# TG 18:1_34:0

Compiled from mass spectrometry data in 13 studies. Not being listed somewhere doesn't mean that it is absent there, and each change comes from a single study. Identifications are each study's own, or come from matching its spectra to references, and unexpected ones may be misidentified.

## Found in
blood plasma (Homo sapiens) [3 studies]
liver (Mus musculus) [2 studies]
blood serum (Homo sapiens) [1 study]
adipose stem cells (Homo sapiens) [1 study]
umbilical cord blood plasma (Homo sapiens) [1 study]
MCF-7 cells (Homo sapiens) [1 study]
T-47D cells (Homo sapiens) [1 study]
A549 cells (Homo sapiens) [1 study]
bone marrow-derived macrophages (Mus musculus) [1 study]
liver tumor (Mus musculus) [1 study]
white adipose tissue (Myotis lucifugus) [1 study]

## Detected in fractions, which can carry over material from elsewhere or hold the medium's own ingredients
SH-SY5Y cells, endolysosomes (Homo sapiens) [1 study]

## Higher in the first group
bone marrow-derived macrophages from male C57BL/6J mice; acetylated LDL preload vs untreated: 5.6x (n=4)
bone marrow-derived macrophages from male C57BL/6J mice; TLR2 ligand (48 h) vs untreated: 2.1x (n=4)
bone marrow-derived macrophages from male C57BL/6J mice; TLR3 ligand (48 h) vs untreated: 15x (n=4)
bone marrow-derived macrophages from male C57BL/6J mice; TLR4 ligand (48 h) vs untreated: 35x (n=4); this study has 5 more such comparisons
bone marrow-derived macrophages differentiated in culture from C57BL/6J mice; TLR3 ligand (24 h) vs untreated: 1.7x (n=4)
bone marrow-derived macrophages differentiated in culture from C57BL/6J mice; TLR4 ligand (24 h) vs untreated: 2.2x (n=4)
bone marrow-derived macrophages differentiated in culture from C57BL/6J mice; TLR2 ligand (48 h) vs untreated: 2.6x (n=4)
bone marrow-derived macrophages differentiated in culture from C57BL/6J mice; TLR3 ligand (48 h) vs untreated: 8.3x (n=4); this study has 3 more such comparisons
bone marrow-derived macrophages from C57BL/6J mice; TLR2 ligand (48 h) vs untreated, wild type: 3x (n=4)
bone marrow-derived macrophages from C57BL/6J mice; TLR3 ligand (48 h) vs untreated, wild type: 6.2x (n=3)
bone marrow-derived macrophages from C57BL/6J mice; TLR4 ligand (48 h) vs untreated, wild type: 12x (n=4)
bone marrow-derived macrophages from C57BL/6J mice; TLR2 ligand (48 h) vs untreated, TRIF knockout: 2.6x (n=4); this study has 2 more such comparisons
bone marrow-derived macrophages from C57BL/6J mice; TLR2 ligand (48 h) vs untreated: 2.7x (n=4)
bone marrow-derived macrophages from C57BL/6J mice; TLR3 ligand (48 h) vs untreated: 16x (n=4)
bone marrow-derived macrophages from C57BL/6J mice; TLR4 ligand (48 h) vs untreated: 14x (n=4)
bone marrow-derived macrophages from C57BL/6J mice; TLR7 ligand (48 h) vs untreated: 10x (n=4); this study has 2 more such comparisons
bone marrow-derived macrophages from C57BL/6J mice, wild-type; interferon-beta vs untreated: 1.6x (n=4)
bone marrow-derived macrophages from C57BL/6J mice, wild-type; TLR3 ligand vs untreated: 5.3x (n=4)
bone marrow-derived macrophages from C57BL/6J mice, wild-type; TLR4 ligand vs untreated: 5.6x (n=4)
bone marrow-derived macrophages from C57BL/6J mice, wild-type; TLR4 ligand plus interferon-gamma vs untreated: 8x (n=4); this study has 3 more such comparisons
liver of adult male C57BL/6N mice; high fat diet vs control diet, both PBS injected: 14x (n=4)
liver of adult male mice; chronic 10% CCl4 vs olive oil control: 1.9x (n=6)
human MCF-7 breast cancer cells; giredestrant (2 days) vs DMSO: 1.5x (n=4)
human MCF-7 breast cancer cells; giredestrant (7 days) vs DMSO: 1.7x (n=4)
human MCF-7 breast cancer cells; giredestrant (1 nM, 7 days) vs DMSO: 1.9x (n=4)
human MCF-7 breast cancer cells; palbociclib (200 nM, 7 days) vs DMSO: 1.9x (n=4)
human MCF-7 breast cancer cells; giredestrant plus palbociclib (7 days) vs DMSO: 4x (n=4)

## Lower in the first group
human A549 lung cancer cells with doxycycline-inducible NRF2 shRNA and rescue construct; doxycycline vs no doxycycline, luciferase construct: 1.6x (n=4)
human T-47D breast cancer cells; giredestrant (1 nM, 7 days) vs DMSO: 1.5x (n=4)
human T-47D breast cancer cells; giredestrant plus palbociclib (7 days) vs DMSO: 1.8x (n=4)